# PE 17:0_17:1

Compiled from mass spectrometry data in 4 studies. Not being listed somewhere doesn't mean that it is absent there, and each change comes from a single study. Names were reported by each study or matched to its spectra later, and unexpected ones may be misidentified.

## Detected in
- right ventricle (Ovis aries): 2 studies
- tongue (Homo sapiens): 1 study
- feces (Mus musculus): 1 study